PHO8 (Repressible alkaline phosphatase), Saccharomyces cerevisiae [P11491]

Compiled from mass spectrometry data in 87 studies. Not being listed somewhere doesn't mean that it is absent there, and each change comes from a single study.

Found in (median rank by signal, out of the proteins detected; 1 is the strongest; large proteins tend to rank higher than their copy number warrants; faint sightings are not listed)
- meiotic cells [#730 of 2600 (1 study)]
- cultured cells [#1100 of 3200 (70 studies, middle half 750 to 1300)]

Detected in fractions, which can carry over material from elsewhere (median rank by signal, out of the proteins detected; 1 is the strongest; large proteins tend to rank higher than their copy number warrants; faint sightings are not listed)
- cultured cells, vacuolar membrane [#14 of 2600 (1 study)]
- cultured cells, vacuoles [#38 of 1600 (4 studies, 35 to 54)]
- cultured cells, carbonate-washed membranes [#230 of 2900 (1 study)]
- cultured cells, 6,000 g pellet [#370 of 4000 (1 study)]
- cultured cells, ER membranes, Rtn1 immunoisolation [#380 of 2300 (1 study)]
- cultured cells, nucleus [#480 of 3400 (1 study)]
- cultured cells, ER membranes, Elo3 immunoisolation [#380 of 2100 (1 study)]
- cultured cells, crude membranes [#610 of 3500 (1 study)]
- cultured cells, 12,000 g pellet [#680 of 3600 (1 study)]
- cultured cells, 3,000 g pellet [#710 of 3900 (1 study)]
- cultured cells, 1,000 g pellet [#920 of 3900 (1 study)]
- cultured cells, mitochondria [#790 of 2800 (3 studies, 740 to 1100)]

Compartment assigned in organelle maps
- vacuole [yeast cells]

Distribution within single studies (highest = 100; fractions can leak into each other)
- fractions of cultured cells: carbonate-washed membranes 100, ER membranes, Rtn1 immunoisolation 73, crude membranes 42, whole 20
- fractions of cultured cells: 6,000 g pellet 100, 3,000 g pellet 52, 1,000 g pellet 40, 12,000 g pellet 39, down to cytosol 1

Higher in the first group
- tunicamycin (4 h) vs untreated — wild-type Saccharomyces cerevisiae cells grown in SCD medium — 2× (n=4)
- tunicamycin (4 h) vs untreated, in rpn4 deletion cells — wild-type Saccharomyces cerevisiae cells grown in SCD medium — 1.6× (n=4)
- nitrogen limitation (C/N 30) vs carbon limitation — Saccharomyces cerevisiae chemostat cultures at dilution rate 0.2 per hour — 1.5× (n=2)
- nitrogen limitation (C/N 50) vs carbon limitation — Saccharomyces cerevisiae chemostat cultures at dilution rate 0.2 per hour — 1.6× (n=2)
- 5 h vs 0 h in sporulation medium — diploid SK1 budding yeast cells — 1.9× (n=3)
- 10 h vs 0 h in sporulation medium — diploid SK1 budding yeast cells — 3× (n=3)
- 41°C for 4 h vs 25°C, in wild-type — Saccharomyces cerevisiae BY4741 cells grown in YPD — 2.3× (n=3)
- 2 ug/ml tunicamycin (3 h) vs untreated — whole-cell homogenate of Saccharomyces cerevisiae (strain SSY122) cells grown in SCD medium — 1.9× (n=3)
- oleate vs glucose as carbon source — whole cells of Saccharomyces cerevisiae strain BY4741 — 1.5× (n=4)
- prior heat shock vs no heat shock, 1 h glucose starvation — haploid Saccharomyces cerevisiae cells grown in SCD medium — 1.9× (n=4)
- prior heat shock vs no heat shock, 20 h glucose starvation — haploid Saccharomyces cerevisiae cells grown in SCD medium — 2.3× (n=4)

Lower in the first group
- PMR1 deletion vs wild type — Saccharomyces cerevisiae cells grown on synthetic minimal glucose medium for 24 h — 1.3× (n=3)
- pho81 deletion vs wild type, both under phosphate starvation — Saccharomyces cerevisiae W303-derived yeast cells — 3.2× (n=3)
- atg13 pho81 double deletion vs wild type, both under phosphate starvation — Saccharomyces cerevisiae W303-derived yeast cells — 3.3× (n=3)
- atg13 deletion vs wild type, both under nitrogen starvation — Saccharomyces cerevisiae W303-derived yeast cells — 1.7× (n=3)
- atg13 pho81 double deletion vs wild type, both under nitrogen starvation — Saccharomyces cerevisiae W303-derived yeast cells — 1.9× (n=3)

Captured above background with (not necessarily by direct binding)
- His-Hsc82 pull-down vs untagged strain pull-down — cobalt-affinity pull-downs from UV-irradiated Saccharomyces cerevisiae W303 cells — 2.3× (n=3)
- Pwp2-GFP pull-down vs GFP alone, both with b2-DHFR clogger induced — GFP-Trap pull-downs from baker's yeast cells — 3× (n=4)
- Phb2-FLAG pull-down vs untagged wild-type control, LDS elution — anti-FLAG pull-downs from lysed mitochondria of Saccharomyces cerevisiae — quantified only in Phb2-FLAG (n=3)

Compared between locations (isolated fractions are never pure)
- Elo3-isolated ER membranes vs whole cell lysate — Saccharomyces cerevisiae cells expressing Elo3 bait grown in SCD complete medium — 11× higher (n=3)
- Rtn1-isolated ER membranes vs whole cell lysate — Saccharomyces cerevisiae cells expressing Rtn1 bait grown in SCD complete medium — 9.4× higher (n=3)

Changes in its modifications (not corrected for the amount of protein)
- S123 phosphorylation (P11491): starvation vs exponential growth — Saccharomyces cerevisiae BY4741 cells — 6.9× lower (n=2)